**Glycerate kinase (glyctk), Danio rerio**

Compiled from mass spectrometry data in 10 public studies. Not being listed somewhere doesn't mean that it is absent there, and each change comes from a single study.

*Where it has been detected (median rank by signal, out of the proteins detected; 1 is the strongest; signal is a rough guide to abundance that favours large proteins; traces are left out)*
- liver [#410 of 5200 (1 study)]
- ventricle [#680 of 5000 (1 study)]
- atrium [#810 of 5300 (1 study)]
- retina [#430 of 1300 (1 study)]
- brain [#460 of 800 (1 study)]
- sperm [#1200 of 4700 (1 study)]
- heart [#620 of 1200 (1 study)]
- embryo [#1500 of 5700 (2 studies, 860 to 2100)]
- larval trunk [#3000 of 5700 (1 study)]

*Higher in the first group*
- day 14 (stationary phase) vs day 8 (exponential phase), in zebrafish PAC2 embryonic cell line cultured cells: 2.5× (n=4)
- day 28 (late stationary phase) vs day 4 (early exponential phase), in zebrafish PAC2 embryonic cell line cultured cells: 2.6× (n=3)
- day 18 (early stationary phase) vs day 7 (mid-exponential phase), in zebrafish PAC2 embryonic cell line cultured cells: 2.9× (n=3)